# Proteins in extracellular vesicles released by human MOLM-14 AML cells (rows 1–403 of 2826)

Extracellular vesicles were collected from the medium of MOLM-14 acute myeloid leukaemia cells grown for 48 h with DMSO vehicle. The medium had been depleted of serum vesicles beforehand. Vesicles were concentrated by tangential flow filtration, purified by size-exclusion chromatography and pelleted by ultracentrifugation.

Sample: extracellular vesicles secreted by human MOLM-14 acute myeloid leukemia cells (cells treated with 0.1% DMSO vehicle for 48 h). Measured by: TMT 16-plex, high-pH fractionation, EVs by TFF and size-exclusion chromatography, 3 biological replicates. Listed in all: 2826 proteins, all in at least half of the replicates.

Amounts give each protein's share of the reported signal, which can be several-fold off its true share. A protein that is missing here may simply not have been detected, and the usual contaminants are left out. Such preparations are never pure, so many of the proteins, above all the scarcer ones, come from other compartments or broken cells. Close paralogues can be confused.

1. ACTG1 [P63261] — 28000 ppm
2. MSN [P26038] — 19000 ppm
3. MYH9 [P35579] — 14000 ppm
4. IQGAP1 [P46940] — 12000 ppm
5. CIT [O14578] — 11000 ppm
6. HSPA8 [P11142] — 11000 ppm
7. KIF23 [Q02241] — 10000 ppm
8. TUBA1B [P68363] — 9900 ppm
9. KIF14 [Q15058] — 9600 ppm
10. TLN1 [Q9Y490] — 8800 ppm
11. HSP90AB1 [P08238] — 8700 ppm
12. FLNA [P21333] — 8700 ppm
13. H4C1 [P62805] — 7800 ppm
14. RACGAP1 [Q9H0H5] — 7000 ppm
15. ENO1 [P06733] — 6700 ppm
16. PKM [P14618] — 6700 ppm
17. CLIC1 [O00299] — 6500 ppm
18. TUBB4B [P68371] — 6100 ppm
19. ITGB2 [P05107] — 5700 ppm
20. LCP1 [P13796] — 5600 ppm
21. PTPRC [P08575] — 5500 ppm
22. CFL1 [P23528] — 5500 ppm
23. ITGAL [P20701] — 5500 ppm
24. KIF4A [O95239] — 5400 ppm
25. ACTN4 [O43707] — 5400 ppm
26. ATP1A1 [P05023] — 5200 ppm
27. PDCD6IP [Q8WUM4] — 4900 ppm
28. GAPDH [P04406] — 4600 ppm
29. EEF2 [P13639] — 4600 ppm
30. ANXA6 [P08133] — 4500 ppm
31. ALDOA [P04075] — 4400 ppm
32. EEF1A1/EEF1A1P5 [P68104] — 4400 ppm
33. CLTC [Q00610] — 4400 ppm
34. DIP2B [Q9P265] — 4200 ppm
35. PRC1 [O43663] — 4000 ppm
36. PGK1 [P00558] — 4000 ppm
37. TFRC [P02786] — 4000 ppm
38. FASN [P49327] — 3900 ppm
39. INPP5D [Q92835] — 3800 ppm
40. RPS27A/UBC/UBB/… [P62979] — 3800 ppm
41. RPL4 [P36578] — 3700 ppm
42. RPL7 [P18124] — 3500 ppm
43. SLC3A2 [P08195] — 3400 ppm
44. SDCBP [O00560] — 3300 ppm
45. ARHGDIB [P52566] — 3300 ppm
46. EMILIN2 [Q9BXX0] — 3300 ppm
47. EZR [P15311] — 3300 ppm
48. ACLY [P53396] — 3200 ppm
49. RPL3 [P39023] — 3200 ppm
50. ITGB1 [P05556] — 3200 ppm
51. ANXA2/ANXA2P2 [P07355] — 3200 ppm
52. GRB2 [P62993] — 3200 ppm
53. RPS9 [P46781] — 3100 ppm
54. VCL [P18206] — 3100 ppm
55. HSP90AA1 [P07900] — 3100 ppm
56. PPIA [P62937] — 3100 ppm
57. TUBB [P07437] — 3100 ppm
58. LYN [P07948] — 3000 ppm
59. RPS2 [P15880] — 3000 ppm
60. ITGA4 [P13612] — 3000 ppm
61. CCT8 [P50990] — 3000 ppm
62. FN1 [P02751] — 3000 ppm
63. H2BC3/H2BC21/H2BC17/… [P33778] — 2900 ppm
64. RPS8 [P62241] — 2900 ppm
65. MYO1G [B0I1T2] — 2900 ppm
66. HSPG2 [P98160] — 2800 ppm
67. H2AX/H2AC1 [P16104] — 2800 ppm
68. LDHA [P00338] — 2800 ppm
69. H3C15 [Q71DI3] — 2800 ppm
70. SLC1A5 [Q15758] — 2700 ppm
71. ANXA5 [P08758] — 2600 ppm
72. CBL [P22681] — 2600 ppm
73. YWHAZ [P63104] — 2600 ppm
74. GNAI2 [P04899] — 2500 ppm
75. HLA-C [P10321] — 2500 ppm
76. CAP1 [Q01518] — 2400 ppm
77. PYGL [P06737] — 2400 ppm
78. ARF1 [P84077] — 2400 ppm
79. GNB1 [P62873] — 2300 ppm
80. RAP1B/RAP1BL [P61224] — 2300 ppm
81. LDHB [P07195] — 2300 ppm
82. YWHAE [P62258] — 2200 ppm
83. PTGFRN [Q9P2B2] — 2200 ppm
84. CORO1A [P31146] — 2200 ppm
85. CCT3 [P49368] — 2200 ppm
86. CCT7 [Q99832] — 2200 ppm
87. SPN [P16150] — 2200 ppm
88. RPS3 [P23396] — 2200 ppm
89. CLIC4 [Q9Y696] — 2100 ppm
90. PFN1 [P07737] — 2100 ppm
91. CCT5 [P48643] — 2100 ppm
92. SH3KBP1 [Q96B97] — 2100 ppm
93. RAB7A [P51149] — 2000 ppm
94. RPL13A [P40429] — 2000 ppm
95. ATP2B4 [P23634] — 2000 ppm
96. TPI1 [P60174] — 2000 ppm
97. EIF4A1 [P60842] — 2000 ppm
98. PRDX1 [Q06830] — 2000 ppm
99. HSPA1A/HSPA1B [P0DMV8] — 2000 ppm
100. DYNC1H1 [Q14204] — 2000 ppm
101. IQGAP3 [Q86VI3] — 2000 ppm
102. CD81 [P60033] — 2000 ppm
103. RPL7A [P62424] — 2000 ppm
104. RPS6 [P62753] — 1900 ppm
105. CCT2 [P78371] — 1900 ppm
106. CCT6A [P40227] — 1900 ppm
107. AARS1 [P49588] — 1900 ppm
108. RPS11 [P62280] — 1900 ppm
109. RPL10/RPL10L [P27635] — 1900 ppm
110. GDI2 [P50395] — 1900 ppm
111. MFGE8 [Q08431] — 1900 ppm
112. GAB2 [Q9UQC2] — 1900 ppm
113. KIF2A [O00139] — 1900 ppm
114. RPL17 [P18621] — 1800 ppm
115. CCT4 [P50991] — 1800 ppm
116. LGALS1 [P09382] — 1800 ppm
117. RPS3A [P61247] — 1800 ppm
118. TCP1 [P17987] — 1800 ppm
119. UBA1 [P22314] — 1700 ppm
120. DOCK8 [Q8NF50] — 1700 ppm
121. VCP [P55072] — 1700 ppm
122. DPYSL2 [Q16555] — 1700 ppm
123. RPL18A [Q02543] — 1700 ppm
124. TAGLN2 [P37802] — 1700 ppm
125. P4HB [P07237] — 1700 ppm
126. EPRS1 [P07814] — 1700 ppm
127. RPL18 [Q07020] — 1700 ppm
128. PECAM1 [P16284] — 1600 ppm
129. GNAS [P63092] — 1600 ppm
130. RPL15 [P61313] — 1600 ppm
131. ACTC1/ACTA1/ACTA2/… [P68032] — 1600 ppm
132. HSP90B1 [P14625] — 1600 ppm
133. RPL5 [P46777] — 1600 ppm
134. ARF6 [P62330] — 1600 ppm
135. RHOA [P61586] — 1600 ppm
136. VARS1 [P26640] — 1600 ppm
137. PIK3R1 [P27986] — 1600 ppm
138. ACTR3 [P61158] — 1500 ppm
139. SYNCRIP [O60506] — 1500 ppm
140. RPL24 [P83731] — 1500 ppm
141. MYL12A/MYL12B/MYL9 [P19105] — 1500 ppm
142. NCAM2 [O15394] — 1500 ppm
143. TKT [P29401] — 1500 ppm
144. CYFIP1 [Q7L576] — 1500 ppm
145. RHOG [P84095] — 1400 ppm
146. CD44 [P16070] — 1400 ppm
147. PLEC [Q15149] — 1400 ppm
148. MVP [Q14764] — 1400 ppm
149. BSG [P35613] — 1400 ppm
150. TPM4 [P67936] — 1400 ppm
151. ITGA5 [P08648] — 1400 ppm
152. PAICS [P22234] — 1400 ppm
153. RPL13 [P26373] — 1400 ppm
154. RPS4X [P62701] — 1400 ppm
155. KPNB1 [Q14974] — 1400 ppm
156. SRGN [P10124] — 1300 ppm
157. PGD [P52209] — 1300 ppm
158. SLC1A4 [P43007] — 1300 ppm
159. ANLN [Q9NQW6] — 1300 ppm
160. ATP1B3 [P54709] — 1300 ppm
161. AHCY [P23526] — 1300 ppm
162. IGF2R [P11717] — 1300 ppm
163. SHC1 [P29353] — 1300 ppm
164. HSPA5 [P11021] — 1300 ppm
165. ACTN1 [P12814] — 1300 ppm
166. PTPN6 [P29350] — 1300 ppm
167. NIBAN1 [Q9BZQ8] — 1200 ppm
168. FLT3 [P36888] — 1200 ppm
169. RPL34 [P49207] — 1200 ppm
170. H1-2 [P16403] — 1200 ppm
171. RAB1B [Q9H0U4] — 1200 ppm
172. RPL6 [Q02878] — 1200 ppm
173. H1-5 [P16401] — 1200 ppm
174. SEPTIN7 [Q16181] — 1200 ppm
175. YWHAG [P61981] — 1200 ppm
176. IDH1 [O75874] — 1200 ppm
177. PTPN11 [Q06124] — 1200 ppm
178. BASP1 [P80723] — 1200 ppm
179. RACK1 [P63244] — 1200 ppm
180. SOS1 [Q07889] — 1200 ppm
181. SEPTIN2 [Q15019] — 1200 ppm
182. MYO1F [O00160] — 1200 ppm
183. HSPA4 [P34932] — 1100 ppm
184. HSPH1 [Q92598] — 1100 ppm
185. CRKL [P46109] — 1100 ppm
186. VCAN [P13611] — 1100 ppm
187. MAP4K4 [O95819] — 1100 ppm
188. TGFBI [Q15582] — 1100 ppm
189. LARS1 [Q9P2J5] — 1100 ppm
190. TALDO1 [P37837] — 1100 ppm
191. DARS1 [P14868] — 1100 ppm
192. ARPC2 [O15144] — 1100 ppm
193. STOM [P27105] — 1100 ppm
194. RNH1 [P13489] — 1100 ppm
195. STIP1 [P31948] — 1100 ppm
196. CD82 [P27701] — 1100 ppm
197. NCKAP1L [P55160] — 1100 ppm
198. NCL [P19338] — 1100 ppm
199. FLNB [O75369] — 1100 ppm
200. PGAM1 [P18669] — 1100 ppm
201. ARHGDIA [P52565] — 1100 ppm
202. ATIC [P31939] — 1100 ppm
203. INPPL1 [O15357] — 1100 ppm
204. EPB41L3 [Q9Y2J2] — 1100 ppm
205. EEF1G [P26641] — 1100 ppm
206. KIF20B [Q96Q89] — 1100 ppm
207. RAN [P62826] — 1000 ppm
208. WDR1 [O75083] — 1000 ppm
209. NME2 [P22392] — 1000 ppm
210. PABPC1 [P11940] — 1000 ppm
211. NIBAN2 [Q96TA1] — 1000 ppm
212. SEPTIN11 [Q9NVA2] — 1000 ppm
213. IARS1 [P41252] — 1000 ppm
214. GNAI3 [P08754] — 1000 ppm
215. PFKL [P17858] — 1000 ppm
216. CAPZB [P47756] — 1000 ppm
217. MDH1 [P40925] — 1000 ppm
218. EPB41L2 [O43491] — 1000 ppm
219. PDIA3 [P30101] — 1000 ppm
220. PPP2R1A [P30153] — 1000 ppm
221. RAB10 [P61026] — 1000 ppm
222. ACTR2 [P61160] — 990 ppm
223. PPP1CB [P62140] — 990 ppm
224. PLXNB2 [O15031] — 990 ppm
225. FERMT3 [Q86UX7] — 980 ppm
226. CDC42 [P60953] — 970 ppm
227. CNP [P09543] — 950 ppm
228. CD9 [P21926] — 950 ppm
229. DSTN [P60981] — 950 ppm
230. PRDX5 [P30044] — 950 ppm
231. STXBP3 [O00186] — 940 ppm
232. CD63 [P08962] — 940 ppm
233. CD4 [P01730] — 940 ppm
234. MYL6 [P60660] — 930 ppm
235. RPSA/RPSA2 [P08865] — 920 ppm
236. RAC1/RAC3 [P63000] — 910 ppm
237. GSTP1 [P09211] — 910 ppm
238. SLC2A3/SLC2A14 [P11169] — 910 ppm
239. DYSF [O75923] — 910 ppm
240. RAB2A [P61019] — 910 ppm
241. SND1 [Q7KZF4] — 910 ppm
242. FSCN1 [Q16658] — 910 ppm
243. ADGRE5 [P48960] — 900 ppm
244. CSPG4 [Q6UVK1] — 900 ppm
245. RALA [P11233] — 890 ppm
246. RPS16 [P62249] — 890 ppm
247. RPL10A [P62906] — 890 ppm
248. STX4 [Q12846] — 880 ppm
249. CALR [P27797] — 870 ppm
250. CYRIB [Q9NUQ9] — 870 ppm
251. TPP2 [P29144] — 870 ppm
252. GPI [P06744] — 870 ppm
253. HNRNPA2B1 [P22626] — 870 ppm
254. COPA [P53621] — 870 ppm
255. RAC2 [P15153] — 860 ppm
256. RDX [P35241] — 860 ppm
257. RP2 [O75695] — 860 ppm
258. CAPZA1 [P52907] — 860 ppm
259. AHNAK [Q09666] — 860 ppm
260. TARS1 [P26639] — 860 ppm
261. RPL27A [P46776] — 850 ppm
262. NRAS [P01111] — 850 ppm
263. SLC16A3 [O15427] — 850 ppm
264. CAB39 [Q9Y376] — 850 ppm
265. YWHAB [P31946] — 840 ppm
266. DIAPH1 [O60610] — 830 ppm
267. GNA13 [Q14344] — 830 ppm
268. RPL32 [P62910] — 830 ppm
269. HLA-B [P01889] — 820 ppm
270. CAND1 [Q86VP6] — 820 ppm
271. EFEMP1 [Q12805] — 810 ppm
272. HNRNPA1/HNRNPA1L3/HNRNPA1L2 [P09651] — 810 ppm
273. NCAM1 [P13591] — 810 ppm
274. KIF20A [O95235] — 810 ppm
275. ARPC1B [O15143] — 810 ppm
276. PLK1 [P53350] — 810 ppm
277. HSPB1 [P04792] — 800 ppm
278. CANX [P27824] — 800 ppm
279. RPL14 [P50914] — 800 ppm
280. IPO5 [O00410] — 800 ppm
281. PRDX6 [P30041] — 800 ppm
282. RPL35A [P18077] — 790 ppm
283. PCBP1 [Q15365] — 790 ppm
284. RPL21 [P46778] — 790 ppm
285. MTHFD1 [P11586] — 790 ppm
286. RUVBL1 [Q9Y265] — 780 ppm
287. AP2A1 [O95782] — 770 ppm
288. ANXA11 [P50995] — 760 ppm
289. PIK3CD [O00329] — 760 ppm
290. AP2B1 [P63010] — 750 ppm
291. RPL27 [P61353] — 750 ppm
292. RUVBL2 [Q9Y230] — 750 ppm
293. HNRNPU [Q00839] — 740 ppm
294. H2BC9/H2BC15/H2BC4/… [Q93079] — 740 ppm
295. ANXA4 [P09525] — 740 ppm
296. M6PR [P20645] — 740 ppm
297. CD109 [Q6YHK3] — 730 ppm
298. FABP5 [Q01469] — 730 ppm
299. SLC44A1 [Q8WWI5] — 730 ppm
300. VPS35 [Q96QK1] — 730 ppm
301. SNAP23 [O00161] — 730 ppm
302. RAB11B/RAB11A [Q15907] — 730 ppm
303. CAPN1 [P07384] — 720 ppm
304. PHGDH [O43175] — 720 ppm
305. CEP55 [Q53EZ4] — 710 ppm
306. YWHAH [Q04917] — 710 ppm
307. NPM1 [P06748] — 710 ppm
308. SHCBP1 [Q8NEM2] — 710 ppm
309. HNRNPK [P61978] — 710 ppm
310. ASS1 [P00966] — 710 ppm
311. RAB8A [P61006] — 700 ppm
312. QSOX1 [O00391] — 700 ppm
313. YARS1 [P54577] — 700 ppm
314. DDX17 [Q92841] — 700 ppm
315. CAT [P04040] — 700 ppm
316. XPO1 [O14980] — 700 ppm
317. EHD4 [Q9H223] — 690 ppm
318. RPL30 [P62888] — 690 ppm
319. RPS13 [P62277] — 690 ppm
320. PGM2 [Q96G03] — 690 ppm
321. COL6A1 [P12109] — 680 ppm
322. PSMD3 [O43242] — 680 ppm
323. TSG101 [Q99816] — 680 ppm
324. TRPV2 [Q9Y5S1] — 670 ppm
325. RAB14 [P61106] — 670 ppm
326. IL1RAP [Q9NPH3] — 660 ppm
327. ANXA7 [P20073] — 660 ppm
328. IMPDH2 [P12268] — 660 ppm
329. DEF6 [Q9H4E7] — 660 ppm
330. RPS24 [P62847] — 660 ppm
331. RAB35 [Q15286] — 660 ppm
332. GARS1 [P41250] — 650 ppm
333. MYO1C [O00159] — 650 ppm
334. CD47 [Q08722] — 650 ppm
335. RPLP0/RPLP0P6 [P05388] — 640 ppm
336. RPS26/RPS26P11 [P62854] — 640 ppm
337. XRCC6 [P12956] — 640 ppm
338. PTGES3 [Q15185] — 640 ppm
339. F11R [Q9Y624] — 640 ppm
340. AP2M1 [Q96CW1] — 640 ppm
341. NARS1 [O43776] — 630 ppm
342. PPIB [P23284] — 630 ppm
343. ABCF1 [Q8NE71] — 630 ppm
344. FRYL [O94915] — 630 ppm
345. TPT1 [P13693] — 620 ppm
346. TUBB6 [Q9BUF5] — 620 ppm
347. DNAJA1 [P31689] — 620 ppm
348. DDX3X [O00571] — 610 ppm
349. H2AC18/H2AC20/H2AC11/… [Q6FI13] — 600 ppm
350. RPS19 [P39019] — 600 ppm
351. ATP6V1A [P38606] — 600 ppm
352. STK26 [Q9P289] — 600 ppm
353. RPS25 [P62851] — 600 ppm
354. FLOT2 [Q14254] — 600 ppm
355. GART [P22102] — 600 ppm
356. HLA-A/HLA-H [P04439] — 590 ppm
357. RPL28 [P46779] — 590 ppm
358. SLC7A5 [Q01650] — 590 ppm
359. PRMT1 [Q99873] — 590 ppm
360. PARK7 [Q99497] — 590 ppm
361. RPL8 [P62917] — 580 ppm
362. HMGCS1 [Q01581] — 580 ppm
363. COL6A3 [P12111] — 580 ppm
364. EEF1B2 [P24534] — 580 ppm
365. GNB2 [P62879] — 580 ppm
366. RPS23 [P62266] — 580 ppm
367. DHX9 [Q08211] — 580 ppm
368. ESYT1 [Q9BSJ8] — 570 ppm
369. RPL23 [P62829] — 570 ppm
370. RPS7 [P62081] — 570 ppm
371. COTL1 [Q14019] — 570 ppm
372. PRKDC [P78527] — 570 ppm
373. WARS1 [P23381] — 570 ppm
374. THBS4 [P35443] — 570 ppm
375. RPN1 [P04843] — 570 ppm
376. PNP [P00491] — 570 ppm
377. RNPEP [Q9H4A4] — 560 ppm
378. HNRNPD [Q14103] — 560 ppm
379. INCENP [Q9NQS7] — 560 ppm
380. RARS1 [P54136] — 560 ppm
381. NSF [P46459] — 550 ppm
382. ALDOC [P09972] — 550 ppm
383. CORO1C [Q9ULV4] — 550 ppm
384. RAP2C [Q9Y3L5] — 550 ppm
385. EIF5A/EIF5AL1/EIF5A2 [P63241] — 550 ppm
386. RAP1A [P62834] — 550 ppm
387. RPS17 [P08708] — 550 ppm
388. RPS18 [P62269] — 540 ppm
389. LY75 [O60449] — 540 ppm
390. F13A1 [P00488] — 540 ppm
391. LAT2 [Q9GZY6] — 540 ppm
392. SPTBN1 [Q01082] — 540 ppm
393. ICAM3 [P32942] — 540 ppm
394. SCRIB [Q14160] — 540 ppm
395. CD53 [P19397] — 540 ppm
396. NHERF1 [O14745] — 530 ppm
397. NEDD4L [Q96PU5] — 530 ppm
398. PSMB8 [P28062] — 530 ppm
399. DDB1 [Q16531] — 530 ppm
400. RPL11 [P62913] — 530 ppm
401. CAD [P27708] — 530 ppm
402. AK2 [P54819] — 530 ppm
403. ARPC4 [P59998] — 520 ppm

Besides cytoskeletal and glycolytic proteins, the top includes several cytokinesis and midbody proteins (CIT, KIF23, KIF14, RACGAP1, PRC1, KIF4A), suggesting that midbody remnants are part of the vesicle preparation. The vesicle markers PDCD6IP (ALIX) and syntenin-1 (SDCBP) are present, as are the leukocyte surface proteins PTPRC, ITGB2 and ITGAL. Because the cells were grown in medium containing serum, some serum proteins may co-purify with the vesicles.